# Heart ventricle metabolites in cardiomyocyte Rev-erbα/β knockout versus wild-type mice on chow

Rev-erbα and Rev-erbβ are circadian clock nuclear receptors that rhythmically repress genes, many of them metabolic. Male mice lacking both receptors specifically in cardiomyocytes develop progressive cardiac dilation and heart failure, and their hearts are reported to oxidize fatty acids poorly and lean more on carbohydrates. Ventricles from knockout and wild-type mice, all on standard chow, were compared by targeted triple-quadrupole metabolomics.

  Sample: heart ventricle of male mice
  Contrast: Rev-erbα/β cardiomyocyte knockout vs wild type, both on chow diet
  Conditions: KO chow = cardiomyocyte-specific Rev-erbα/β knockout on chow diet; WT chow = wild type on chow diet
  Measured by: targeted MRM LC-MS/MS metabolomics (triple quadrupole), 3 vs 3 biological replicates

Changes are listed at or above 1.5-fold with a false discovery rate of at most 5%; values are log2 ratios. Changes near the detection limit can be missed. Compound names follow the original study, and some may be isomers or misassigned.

Of 56 compounds tested, 11 were higher and 11 lower in “KO chow” than in “WT chow”.

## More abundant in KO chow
metabolite	log2 fold change	consistent replicates
Glucose 6-phosphate or Fructose 6-phosphate	+2.6	3/3
Spermidine	+2.1	3/3
Serine	+1.7	3/3
Proline	+1.6	3/3
Putrescine	+1.3	3/3
Glutaryl-CoA	+1.1	3/3
Lysine	+1.1	3/3
Aspartic acid	+0.9	3/3
Deoxycarnitine	+0.9	3/3
Glucose or Fructose	+0.9	3/3
Erythrose 4-phosphate	+0.8	3/3

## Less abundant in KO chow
metabolite	log2 fold change	consistent replicates
CAR 8:0	-4.0	3/3
CAR 7:0	-3.4	3/3
CAR 16:0	-2.8	3/3
CAR 4:0	-2.5	3/3
CAR 3:0;DC	-2.2	3/3
Methylglutarylcarnitine	-1.9	3/3
CAR 3:0	-1.6	3/3
Succinic acid	-1.3	3/3
Glycerol 3-phosphate	-1.3	3/3
CAR 5:0	-1.0	3/3
Arginine	-0.7	3/3

Short-, medium- and long-chain acylcarnitines are lower in knockout ventricles, with CAR 8:0, CAR 7:0 and CAR 16:0 falling most steeply, in line with reduced fatty acid handling. Hexose phosphates (glucose 6-phosphate/fructose 6-phosphate) and free glucose/fructose are higher, consistent with a shift toward carbohydrate use. The polyamines spermidine and putrescine also rise, and succinate falls.